EF-hand domain-containing protein (CHLRE_01g051050v5) in Chlamydomonas reinhardtii

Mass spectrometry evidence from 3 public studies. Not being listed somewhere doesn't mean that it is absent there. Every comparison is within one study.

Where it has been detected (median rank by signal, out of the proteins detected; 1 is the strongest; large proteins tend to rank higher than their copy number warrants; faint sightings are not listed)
- cultured cells  no. 7500 of 11000 (1 study)

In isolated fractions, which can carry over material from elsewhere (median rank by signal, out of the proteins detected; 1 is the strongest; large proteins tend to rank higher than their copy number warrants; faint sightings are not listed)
- cultured cells, cilia  no. 230 of 820 (1 study)

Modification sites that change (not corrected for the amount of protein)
- S9 phosphorylation (CHLRE_01g051050v5): Chlamydomonas reinhardtii cells; PetD ΔN vs wild type: 1.9x lower (n=4)